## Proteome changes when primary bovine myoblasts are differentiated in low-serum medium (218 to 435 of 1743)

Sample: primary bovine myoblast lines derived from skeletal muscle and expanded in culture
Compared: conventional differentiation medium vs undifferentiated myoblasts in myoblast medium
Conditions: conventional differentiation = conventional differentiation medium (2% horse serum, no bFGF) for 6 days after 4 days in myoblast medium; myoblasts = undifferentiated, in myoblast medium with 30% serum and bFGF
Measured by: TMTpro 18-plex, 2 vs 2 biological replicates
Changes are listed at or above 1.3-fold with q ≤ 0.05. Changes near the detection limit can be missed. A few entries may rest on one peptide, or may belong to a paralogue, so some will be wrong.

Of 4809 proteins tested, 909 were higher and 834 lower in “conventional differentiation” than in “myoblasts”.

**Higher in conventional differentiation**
S100A2 (Protein S100-A2) — 2.9×
ASPA (Aspartoacylase) — 2.9×
RTN4 (Reticulon) — 2.8×
A0A3Q1NFY4 (Uncharacterized protein) — 2.8×
EPHB3 (EPH receptor B3) — 2.8×
PPP4R1 (Protein phosphatase 4 regulatory subunit 1) — 2.8×
PDLIM3 (PDZ and LIM domain protein 3) — 2.8×
CDH1 (Cadherin-1) — 2.8×
METTL17 (Ribosome assembly protein METTL17, mitochondrial) — 2.8×
PLA2R1 (Secretory phospholipase A2 receptor) — 2.8×
PCCB (Propionyl-CoA carboxylase beta chain, mitochondrial) — 2.8×
A0A3Q1MIY1 (Ig-like domain-containing protein) — 2.8×
ALDH4A1 (Delta-1-pyrroline-5-carboxylate dehydrogenase, mitochondrial) — 2.8×
BAG2 (BAG family molecular chaperone regulator 2) — 2.8×
ALDH1A1 (Aldehyde dehydrogenase 1A1) — 2.8×
AOX1 (Aldehyde oxidase 1) — 2.8×
SGCG (Gamma-sarcoglycan) — 2.7×
CYBRD1 (Cytochrome b reductase 1) — 2.7×
A0A3Q1MJ97 (Synaptophysin like 1) — 2.7×
GBA1 (Lysosomal acid glucosylceramidase) — 2.7×
MAOA (Amine oxidase [flavin-containing] A) — 2.7×
MYL9 (Myosin regulatory light polypeptide 9) — 2.7×
VAT1 (Vesicle amine transport 1) — 2.7×
S100A10 (Protein S100-A10) — 2.7×
PIP4P1 (Phosphatidylinositol-4,5-bisphosphate 4-phosphatase) — 2.7×
E1BNF6 (Spen family transcriptional repressor) — 2.7×
DYSF (Dysferlin) — 2.7×
MYBPC1 (MYBPC1 protein) — 2.7×
CAVIN1 (Caveolae associated protein 1) — 2.7×
SYNPO2L (Synaptopodin 2 like) — 2.7×
GAA (Lysosomal alpha-glucosidase) — 2.7×
SMYD1 (SET and MYND domain containing 1) — 2.6×
A0A3Q1M092 (Myomixer, myoblast fusion factor) — 2.6×
PACSIN3 (Protein kinase C and casein kinase substrate in neurons 3) — 2.6×
CYB5R3 (NADH-cytochrome b5 reductase 3) — 2.6×
PDPR (Pyruvate dehydrogenase phosphatase regulatory subunit, mitochondrial) — 2.6×
SCIN (Scinderin) — 2.6×
CRYAB (Alpha-crystallin B chain) — 2.6×
EHD2 (EH-domain containing 2) — 2.6×
MYPN (Myopalladin) — 2.6×
TTYH3 (Protein tweety homolog) — 2.6×
HSPB8 (Heat shock protein beta-8) — 2.6×
BCAT2 (Branched-chain-amino-acid aminotransferase, mitochondrial) — 2.6×
A0A3Q1MFC3 (Protein S100) — 2.6×
FKBP7 (Peptidylprolyl isomerase) — 2.6×
UNC45B (Unc-45 myosin chaperone B) — 2.5×
FILIP1 (Filamin A interacting protein 1) — 2.5×
POGLUT3 (Protein O-glucosyltransferase 3) — 2.5×
MYOM1 (Myomesin-1) — 2.5×
EPHX1 (Epoxide hydrolase) — 2.5×
PDGFRB (Platelet-derived growth factor receptor beta) — 2.5×
MYOM3 (Myomesin 3) — 2.5×
DBT (Lipoamide acyltransferase component of branched-chain alpha-keto acid dehydrogenase complex, mitochondrial) — 2.5×
NRAS (NRAS protein) — 2.5×
A0A3Q1M8A6 (Uncharacterized protein) — 2.5×
SLMAP (Sarcolemma associated protein) — 2.5×
HGSNAT (Heparan-alpha-glucosaminide N-acetyltransferase) — 2.5×
PRXL2B (Prostamide/prostaglandin F synthase) — 2.5×
VDAC1 (Non-selective voltage-gated ion channel VDAC1) — 2.5×
PDLIM2 (PDZ and LIM domain protein 2) — 2.5×
SDK1 (Sidekick cell adhesion molecule 1) — 2.5×
S100A4 (Protein S100-A4) — 2.5×
MAP1LC3A (Microtubule-associated protein 1 light chain 3 alpha) — 2.5×
ATP5MG (ATP synthase F(0) complex subunit g, mitochondrial) — 2.5×
MT-CO2 (Cytochrome c oxidase subunit 2) — 2.5×
CDH15 (Cadherin 15) — 2.4×
TNNI2 (Troponin I2, fast skeletal type) — 2.4×
JPH3 (Junctophilin) — 2.4×
SMCO4 (Single-pass membrane and coiled-coil domain-containing protein 4) — 2.4×
PBXIP1 (Pre-B-cell leukemia transcription factor-interacting protein 1) — 2.4×
ADD1 (Adducin 1) — 2.4×
ALDH9A1 (4-trimethylaminobutyraldehyde dehydrogenase) — 2.4×
NME3 (Nucleoside diphosphate kinase) — 2.4×
SRPK3 (SRSF protein kinase 3) — 2.4×
MYH10 (Myosin-10) — 2.4×
PTGIS (Prostacyclin synthase) — 2.4×
GLB1 (Beta-galactosidase) — 2.4×
VDAC3 (Non-selective voltage-gated ion channel VDAC3) — 2.4×
A0A3Q1M129 (Reticulon) — 2.4×
TGFB2 (Transforming growth factor beta-2 proprotein) — 2.4×
SLC25A4 (ADP/ATP translocase 1) — 2.4×
FBLN2 (Fibulin 2) — 2.4×
CCDC8 (Coiled-coil domain containing 8) — 2.4×
SGSH (N-sulfoglucosamine sulfohydrolase) — 2.4×
SLC35F6 (Solute carrier family 35 member F6) — 2.4×
RHEBL1 (GTPase RhebL1) — 2.4×
MYL2 (Myosin regulatory light chain 2, ventricular/cardiac muscle isoform) — 2.4×
GSTZ1 (Glutathione S-transferase zeta 1) — 2.4×
IGFBP7 (Insulin like growth factor binding protein 7) — 2.4×
COPZ2 (Coatomer subunit zeta) — 2.4×
NPEPL1 (Aminopeptidase-like 1) — 2.4×
CAVIN3 (Caveolae-associated protein 3) — 2.4×
MLYCD (MLYCD protein) — 2.4×
LOC511425 (Acyl-CoA dehydrogenase family member 10) — 2.4×
PLGRKT (Chromosome 9 open reading frame 46 ortholog) — 2.4×
ATP2A1 (Sarcoplasmic/endoplasmic reticulum calcium ATPase 1) — 2.3×
SNTB1 (Syntrophin beta 1) — 2.3×
EPB41L3 (Erythrocyte membrane protein band 4.1 like 3) — 2.3×
AHNAK (AHNAK nucleoprotein) — 2.3×
STX7 (Syntaxin-7) — 2.3×
CAP2 (Adenylyl cyclase-associated protein) — 2.3×
CACNA2D1 (Calcium voltage-gated channel auxiliary subunit alpha2delta 1) — 2.3×
ALDH7A1 (Alpha-aminoadipic semialdehyde dehydrogenase) — 2.3×
MPST (Sulfurtransferase) — 2.3×
CNP (2',3'-cyclic-nucleotide 3'-phosphodiesterase) — 2.3×
ECE1 (Endothelin-converting enzyme 1) — 2.3×
TMBIM1 (PP1201 protein) — 2.3×
YJU2 (Coiled-coil domain containing 94) — 2.3×
ATP6V0A1 (V-type proton ATPase 116 kDa subunit a 1) — 2.3×

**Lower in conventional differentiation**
CHORDC1 (Cysteine and histidine-rich domain-containing protein 1) — 2.3×
IGFBP3 (Insulin-like growth factor-binding protein 3) — 2.3×
RPL7L1 (Ribosomal protein L7 like 1) — 2.3×
EIF4A1 (Eukaryotic initiation factor 4A-I) — 2.3×
STMN1 (Stathmin) — 2.3×
EEF2 (Elongation factor 2) — 2.3×
COL2A1 (Collagen alpha-1(II) chain) — 2.3×
RPL22L1 (Ribosomal protein eL22-like) — 2.2×
MVD (Diphosphomevalonate decarboxylase) — 2.2×
DDX10 (RNA helicase) — 2.2×
EEF1A1 (Elongation factor 1-alpha 1) — 2.2×
FAM50A (Family with sequence similarity 50 member A) — 2.2×
ALDH1A3 (Aldehyde dehydrogenase 1 family member A3) — 2.2×
PFDN2 (Prefoldin subunit 2) — 2.2×
UBE2J1 (Ubiquitin conjugating enzyme E2 J1) — 2.2×
SRSF6 (Serine/arginine-rich-splicing factor 6) — 2.2×
LRRFIP1 (LRR binding FLII interacting protein 1) — 2.2×
NCAPD2 (Condensin complex subunit 1) — 2.2×
CDK2 (Cyclin-dependent kinase 2) — 2.2×
POLR1F (TWIST neighbor) — 2.2×
RPS9 (Small ribosomal subunit protein uS4) — 2.2×
RPS29 (Small ribosomal subunit protein uS14) — 2.2×
CEBPZ (CCAAT enhancer binding protein zeta) — 2.2×
MCM2 (DNA helicase) — 2.2×
SLC25A32 (Solute carrier family 25 member 32) — 2.2×
NIP7 (60S ribosome subunit biogenesis protein NIP7 homolog) — 2.2×
POLD1 (DNA polymerase delta catalytic subunit) — 2.2×
DUT (dUTPase domain-containing protein) — 2.1×
WDR43 (WD repeat domain 43) — 2.1×
PSMG2 (Proteasome assembly chaperone 2) — 2.1×
NCL (Nucleolin) — 2.1×
RIOK1 (Serine/threonine-protein kinase RIO1) — 2.1×
RPS25 (Small ribosomal subunit protein eS25) — 2.1×
E1BHU0 (Formin 1) — 2.1×
RBBP4 (Histone-binding protein RBBP4) — 2.1×
DNAJC7 (DnaJ heat shock protein family (Hsp40) member C7) — 2.1×
YBX1 (Y-box-binding protein 1) — 2.1×
MORF4L1 (MRG domain-containing protein) — 2.1×
PPID (Peptidyl-prolyl cis-trans isomerase D) — 2.1×
ESF1 (ESF1 nucleolar pre-rRNA processing protein homolog) — 2.1×
ABCE1 (ABCE1 protein) — 2.1×
DNAJA1 (DnaJ homolog subfamily A member 1) — 2.1×
NPC2 (NPC intracellular cholesterol transporter 2) — 2.1×
NDUFB2 (NADH dehydrogenase [ubiquinone] 1 beta subcomplex subunit 2, mitochondrial) — 2.1×
BUB3 (Mitotic checkpoint protein BUB3) — 2.1×
NAA15 (N(alpha)-acetyltransferase 15, NatA auxiliary subunit) — 2.1×
TMED8 (Transmembrane p24 trafficking protein family member 8) — 2.1×
LBR (LBR protein) — 2.1×
GCLC (Glutamate-cysteine ligase catalytic subunit) — 2.1×
MPHOSPH6 (M-phase phosphoprotein 6) — 2.1×
PUS7 (Pseudouridylate synthase 7 homolog) — 2.1×
PAX6 (Paired box protein Pax-6) — 2.1×
CYP51A1 (Lanosterol 14-alpha demethylase) — 2.1×
ZNF622 (Zinc finger protein 622) — 2.1×
RPL36A (Large ribosomal subunit protein eL42) — 2.1×
ABCF2 (ATP-binding cassette sub-family F member 2) — 2.1×
POLD3 (DNA polymerase delta subunit 3) — 2.1×
RFC1 (Replication factor C subunit 1) — 2.1×
IMPDH2 (Inosine-5'-monophosphate dehydrogenase 2) — 2.1×
SLC7A1 (Solute carrier family 7 member 1) — 2.1×
HEATR3 (HEAT repeat containing 3) — 2.1×
SSRP1 (FACT complex subunit SSRP1) — 2.1×
CSPG4 (Chondroitin sulfate proteoglycan 4) — 2.1×
SMARCAD1 (SWI/SNF-related matrix-associated actin-dependent regulator of chromatin subfamily A containing DEAD/H box 1) — 2.1×
MAT2A (S-adenosylmethionine synthase) — 2.1×
E1BCE0 (DnaJ heat shock protein family (Hsp40) member C8) — 2.1×
A0A3Q1LU20 (Zinc finger protein 207) — 2.1×
POLR1B (DNA-directed RNA polymerase subunit beta) — 2.1×
MAGED2 (MAGE family member D2) — 2.1×
RPS2 (Small ribosomal subunit protein uS5) — 2×
PDCD11 (Protein RRP5 homolog) — 2×
FSTL1 (Follistatin-related protein 1) — 2×
ASF1A (Histone chaperone ASF1A) — 2×
NUP50 (Nucleoporin 50) — 2×
POLA2 (DNA polymerase alpha subunit B) — 2×
LYAR (Ly1 antibody reactive) — 2×
A0A3Q1MRD9 (Eukaryotic translation initiation factor 4B) — 2×
RPL35 (Large ribosomal subunit protein uL29) — 2×
PWP1 (Periodic tryptophan protein 1 homolog) — 2×
PES1 (Pescadillo homolog) — 2×
CPS1 (Carbamoyl-phosphate synthase 1) — 2×
GSPT1 (G1 to S phase transition 1) — 2×
CBX3 (CBX3 protein) — 2×
PSMG1 (Proteasome assembly chaperone 1) — 2×
SPTLC2 (SPTLC2 protein) — 2×
A0A3Q1M3L6 (Ig-like domain-containing protein) — 2×
RPS18 (Small ribosomal subunit protein uS13) — 2×
ITGA3 (Integrin alpha-3) — 2×
ZMAT2 (Zinc finger matrin-type 2) — 2×
LAMA3 (Laminin subunit alpha 3) — 2×
A0A3Q1LWH2 (Kinesin-like protein) — 2×
GRWD1 (Glutamate-rich WD repeat-containing protein 1) — 2×
F1MCP5 (Kinesin motor domain-containing protein) — 2×
A0A3Q1M5Q6 (Extracellular matrix protein 1) — 2×
YTHDF2 (YTH domain-containing family protein 2) — 2×
GTPBP4 (Nucleolar GTP-binding protein 1) — 2×
ABHD2 (Monoacylglycerol lipase ABHD2) — 2×
SAP30BP (SAP30 binding protein) — 2×
TRMT61A (tRNA (adenine(58)-N(1))-methyltransferase catalytic subunit TRMT61A) — 2×
EDF1 (Endothelial differentiation-related factor 1) — 2×
SVBP (Small vasohibin-binding protein) — 2×
SDAD1 (Protein SDA1 homolog) — 2×
KIF23 (Kinesin-like protein) — 2×
GART (Trifunctional purine biosynthetic protein adenosine-3) — 2×
WBP4 (WW domain binding protein 4) — 2×
RIPOR1 (RHO family interacting cell polarization regulator 1) — 2×
RPS19 (Small ribosomal subunit protein eS19) — 2×
RPS3 (Small ribosomal subunit protein uS3) — 2×
RNASEH2C (Ribonuclease H2 subunit C) — 2×